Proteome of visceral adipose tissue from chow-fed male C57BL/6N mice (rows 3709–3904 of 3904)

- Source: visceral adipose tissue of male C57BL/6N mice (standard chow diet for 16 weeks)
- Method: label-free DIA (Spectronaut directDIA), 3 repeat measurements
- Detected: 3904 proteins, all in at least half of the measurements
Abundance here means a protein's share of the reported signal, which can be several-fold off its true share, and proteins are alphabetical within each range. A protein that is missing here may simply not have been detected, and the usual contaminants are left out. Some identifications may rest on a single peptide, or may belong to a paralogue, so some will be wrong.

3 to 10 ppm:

| gene | name |
| --- | --- |
| Abcc1 | Multidrug resistance-associated protein 1 |
| Abcc3 | ATP-binding cassette sub-family C member 3 |
| Acbd6 | Acyl-CoA-binding domain-containing protein 6 |
| Adamtsl4 | ADAMTS-like protein 4 |
| Adcy5 | Adenylate cyclase type 5 |
| Adgrl2 | Adhesion G protein-coupled receptor L2 |
| Adss1 | Adenylosuccinate synthetase isozyme 1 |
| Agap3 | Arf-GAP with GTPase, ANK repeat and PH domain-containing protein 3 |
| Amotl2 | Angiomotin-like protein 2 |
| Ampd3 | AMP deaminase 3 |
| Anxa8 | Annexin A8 |
| Ap1g1 | AP-1 complex subunit gamma-1 |
| Apbb1ip | Amyloid beta A4 precursor protein-binding family B member 1-interacting protein |
| Araf | Serine/threonine-protein kinase A-Raf |
| Arg2 | Arginase-2, mitochondrial |
| Armc6 | Armadillo repeat-containing protein 6 |
| Atad1 | Outer mitochondrial transmembrane helix translocase |
| Bcat1 | Branched-chain-amino-acid aminotransferase, cytosolic |
| Brap | BRCA1-associated protein |
| Cacna2d1 | Voltage-dependent calcium channel subunit alpha-2/delta-1 |
| Camlg | Guided entry of tail-anchored proteins factor CAMLG |
| Ccdc69 | Coiled-coil domain-containing protein 69 |
| Ccdc80 | Coiled-coil domain-containing protein 80 |
| Cdk5 | Cyclin-dependent kinase 5 |
| Cfap418 | Cilia- and flagella-associated protein 418 |
| Chtop | Chromatin target of PRMT1 protein |
| Cpsf2 | Cleavage and polyadenylation specificity factor subunit 2 |
| Crtap | Cartilage-associated protein |
| Cstf1 | Cleavage stimulation factor subunit 1 |
| Cyp27a1 | Sterol 26-hydroxylase, mitochondrial |
| Cyria | CYFIP-related Rac1 interactor A |
| Dip2b | Disco-interacting protein 2 homolog B |
| Dnajb12 | DnaJ homolog subfamily B member 12 |
| Dnajc5 | DnaJ homolog subfamily C member 5 |
| Dock11 | Dedicator of cytokinesis protein 11 |
| Dus3l | tRNA-dihydrouridine(47) synthase [NAD(P)(+)]-like |
| Dynlt3 | Dynein light chain Tctex-type 3 |
| Eif2ak2 | Interferon-induced, double-stranded RNA-activated protein kinase |
| Entpd5 | Ectonucleoside triphosphate diphosphohydrolase 5 |
| Epb41l3 | Band 4.1-like protein 3 |
| Etfrf1 | Electron transfer flavoprotein regulatory factor 1 |
| Fahd1 | Oxaloacetate tautomerase FAHD1, mitochondrial |
| Fhl5 | Four and a half LIM domains protein 5 |
| Fto | Alpha-ketoglutarate-dependent dioxygenase FTO |
| Galnt2 | Polypeptide N-acetylgalactosaminyltransferase 2 |
| Gsdme | Gasdermin-E |
| Hax1 | HCLS1-associated protein X-1 |
| Hgd | Homogentisate 1,2-dioxygenase |
| Hmbox1 | Homeobox-containing protein 1 |
| Huwe1 | E3 ubiquitin-protein ligase HUWE1 |
| Irak4 | Interleukin-1 receptor-associated kinase 4 |
| Isoc2b | Isochorismatase domain-containing protein 2B |
| Jcad | Junctional cadherin 5-associated protein |
| Kif3b | Kinesin-like protein KIF3B |
| Kirrel1 | Kin of IRRE-like protein 1 |
| L2hgdh | L-2-hydroxyglutarate dehydrogenase, mitochondrial |
| Limd2 | LIM domain-containing protein 2 |
| Lonp2 | Lon protease homolog 2, peroxisomal |
| Lrch1 | Leucine-rich repeat and calponin homology domain-containing protein 1 |
| Lrch4 | Leucine-rich repeat and calponin homology domain-containing protein 4 |
| Luc7l | Putative RNA-binding protein Luc7-like 1 |
| Man2a2 | Alpha-mannosidase 2x |
| Mlkl | Mixed lineage kinase domain-like protein |
| Mlst8 | Target of rapamycin complex subunit LST8 |
| Mre11 | Double-strand break repair protein MRE11 |
| Mvk | Mevalonate kinase |
| Myo18a | Unconventional myosin-XVIIIa |
| Nelfb | Negative elongation factor B |
| Nfia | Nuclear factor 1 A-type |
| Nfkbia | NF-kappa-B inhibitor alpha |
| Nmt2 | Glycylpeptide N-tetradecanoyltransferase 2 |
| Nos3 | Nitric oxide synthase 3 |
| Nradd | Death domain-containing membrane protein NRADD |
| Numb | Protein numb homolog |
| Numbl | Numb-like protein |
| Opa3 | Optic atrophy 3 protein homolog |
| Pdgfrb | Platelet-derived growth factor receptor beta |
| Pdpk1 | 3-phosphoinositide-dependent protein kinase 1 |
| Pgap1 | GPI inositol-deacylase |
| Pip4k2b | Phosphatidylinositol 5-phosphate 4-kinase type-2 beta |
| Plbd1 | Phospholipase B-like 1 |
| Ppp6r1 | Serine/threonine-protein phosphatase 6 regulatory subunit 1 |
| Prkab2 | 5'-AMP-activated protein kinase subunit beta-2 |
| Prkacb | cAMP-dependent protein kinase catalytic subunit beta |
| Prkrip1 | PRKR-interacting protein 1 |
| Pvalb | Parvalbumin alpha |
| Rab32 | Ras-related protein Rab-32 |
| Rab8b | Ras-related protein Rab-8B |
| Rabggtb | Geranylgeranyl transferase type-2 subunit beta |
| Rbbp7 | Histone-binding protein RBBP7 |
| Rbm15 | RNA-binding protein 15 |
| Rnf170 | E3 ubiquitin-protein ligase RNF170 |
| Rnf2 | E3 ubiquitin-protein ligase RING2 |
| Ropn1l | Ropporin-1-like protein |
| Scamp2 | Secretory carrier-associated membrane protein 2 |
| Sf3a2 | Splicing factor 3A subunit 2 |
| Sh2b1 | SH2B adapter protein 1 |
| Sh3bp1 | SH3 domain-binding protein 1 |
| Skic2 | Superkiller complex protein 2 |
| Slc44a1 | Choline transporter-like protein 1 |
| Slc4a7 | Sodium bicarbonate cotransporter 3 |
| Smap | Small acidic protein |
| Snap23 | Synaptosomal-associated protein 23 |
| Snrpd1 | Small nuclear ribonucleoprotein Sm D1 |
| Spcs1 | Signal peptidase complex subunit 1 |
| Spesp1 | Sperm equatorial segment protein 1 |
| Srr | Serine racemase |
| Synj2bp | Synaptojanin-2-binding protein |
| Tcf25 | Ribosome quality control complex subunit TCF25 |
| Tdrd3 | Tudor domain-containing protein 3 |
| Thbs2 | Thrombospondin-2 |
| Timp2 | Metalloproteinase inhibitor 2 |
| Tmem175 | Endosomal/lysosomal proton channel TMEM175 |
| Tmtc3 | Protein O-mannosyl-transferase TMTC3 |
| Tnnc2 | Troponin C, skeletal muscle |
| Toe1 | Target of EGR1 protein 1 |
| Tpd52l1 | Tumor protein D53 |
| Trip6 | Thyroid receptor-interacting protein 6 |
| Trnt1 | CCA tRNA nucleotidyltransferase 1, mitochondrial |
| Uri1 | Unconventional prefoldin RPB5 interactor |
| Vps26c | Vacuolar protein sorting-associated protein 26C |
| Vti1a | Vesicle transport through interaction with t-SNAREs homolog 1A |
| Zc3h11a | Zinc finger CCCH domain-containing protein 11A |
| Zhx3 | Zinc fingers and homeoboxes protein 3 |
| Zpbp | Zona pellucida-binding protein 1 |

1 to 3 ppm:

| gene | description |
| --- | --- |
| Aaas | Aladin |
| Afap1 | Actin filament-associated protein 1 |
| Akap8l | A-kinase anchor protein 8-like |
| Aldh8a1 | 2-aminomuconic semialdehyde dehydrogenase |
| Amy1 | Alpha-amylase 1 |
| Angel2 | Protein angel homolog 2 |
| Ap1s1 | AP-1 complex subunit sigma-1A |
| Arfrp1 | ADP-ribosylation factor-related protein 1 |
| Arr3 | Arrestin-C |
| Atg2b | Autophagy-related protein 2 homolog B |
| Atp13a1 | Endoplasmic reticulum transmembrane helix translocase |
| Birc6 | Dual E2 ubiquitin-conjugating enzyme/E3 ubiquitin-protein ligase BIRC6 |
| Bod1l | Biorientation of chromosomes in cell division protein 1-like 1 |
| C9orf72 | Guanine nucleotide exchange factor C9orf72 homolog |
| Cbfb | Core-binding factor subunit beta |
| Cbl | E3 ubiquitin-protein ligase CBL |
| Ccdc85c | Coiled-coil domain-containing protein 85C |
| Cd74 | H-2 class II histocompatibility antigen gamma chain |
| Cgn | Cingulin |
| Coa6 | Cytochrome c oxidase assembly factor 6 homolog |
| Cox7a1 | Cytochrome c oxidase subunit 7A1, mitochondrial |
| Cox7b | Cytochrome c oxidase subunit 7B, mitochondrial |
| Defb37 | Beta-defensin 37 |
| Ehmt1 | Histone-lysine N-methyltransferase EHMT1 |
| Eif2d | Eukaryotic translation initiation factor 2D |
| Eml3 | Echinoderm microtubule-associated protein-like 3 |
| Exosc1 | Exosome complex component CSL4 |
| Fam169a | Soluble lamin-associated protein of 75 kDa |
| Fbxo3 | F-box only protein 3 |
| Fez2 | Fasciculation and elongation protein zeta-2 |
| Gas1 | Growth arrest-specific protein 1 |
| Glyr1 | Cytokine-like nuclear factor N-PAC |
| Gorasp1 | Golgi reassembly-stacking protein 1 |
| H3c1 | Histone H3.1 |
| Ifi30 | Gamma-interferon-inducible lysosomal thiol reductase |
| Igtp | Immunity-related GTPase family M protein 3 |
| Keap1 | Kelch-like ECH-associated protein 1 |
| Maf1 | Repressor of RNA polymerase III transcription MAF1 homolog |
| Mmp3 | Stromelysin-1 |
| Mras | Ras-related protein M-Ras |
| Mrpl1 | Large ribosomal subunit protein uL1m |
| Ndufv3 | NADH dehydrogenase [ubiquinone] flavoprotein 3, mitochondrial |
| Nsun6 | tRNA (cytosine(72)-C(5))-methyltransferase NSUN6 |
| Nxn | Nucleoredoxin |
| Odr4 | Protein odr-4 homolog |
| Parp1 | Poly [ADP-ribose] polymerase 1 |
| Parvb | Beta-parvin |
| Pcbp3 | Poly(rC)-binding protein 3 |
| Plekhg5 | Pleckstrin homology domain-containing family G member 5 |
| Plxna1 | Plexin-A1 |
| Pnisr | Arginine/serine-rich protein PNISR |
| Polr2a | DNA-directed RNA polymerase II subunit RPB1 |
| Ppp3cc | Serine/threonine-protein phosphatase 2B catalytic subunit gamma isoform |
| Prkd3 | Serine/threonine-protein kinase D3 |
| Rnf213 | E3 ubiquitin-protein ligase RNF213 |
| Serpina7 | Thyroxine-binding globulin |
| Sfn | 14-3-3 protein sigma |
| Slc18b1 | MFS-type transporter SLC18B1 |
| Smcr8 | Guanine nucleotide exchange protein SMCR8 |
| Stat5b | Signal transducer and activator of transcription 5B |
| Stx18 | Syntaxin-18 |
| Tnk2 | Activated CDC42 kinase 1 |
| Trim47 | E3 ubiquitin-protein ligase TRIM47 |
| Ttc33 | Tetratricopeptide repeat protein 33 |
| Wdr48 | WD repeat-containing protein 48 |

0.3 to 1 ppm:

| gene | description |
| --- | --- |
| Bcar1 | Breast cancer anti-estrogen resistance protein 1 |
| Chmp2b | Charged multivesicular body protein 2b |
| Dnttip2 | Deoxynucleotidyltransferase terminal-interacting protein 2 |
| Ehbp1 | EH domain-binding protein 1 |
| Src | Proto-oncogene tyrosine-protein kinase Src |

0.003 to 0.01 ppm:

| gene name | description |
| --- | --- |
| Txndc2 | Thioredoxin domain-containing protein 2 |